## Hydrolase (BP2810), Bordetella pertussis [Q7VV76]

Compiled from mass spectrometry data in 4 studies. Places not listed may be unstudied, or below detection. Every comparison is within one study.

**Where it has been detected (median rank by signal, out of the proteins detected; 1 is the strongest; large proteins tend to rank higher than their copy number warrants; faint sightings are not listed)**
* cultured cells	#620 of 1500 (4 studies, 410 to 1100)

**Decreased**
* hfq deletion vs wild type, both in iron-depleted medium [Bordetella pertussis Tohama I cultured in Steiner-Scholte medium]: quantified only in WT iron-depleted (n=4)
* iron-depleted vs iron-replete medium, wild type [Bordetella pertussis Tohama I cultured in Steiner-Scholte medium]: 3.8× (n=4)
* iron-depleted vs iron-replete medium, hfq mutant [Bordetella pertussis Tohama I cultured in Steiner-Scholte medium]: quantified only in hfq mutant iron-replete (n=4)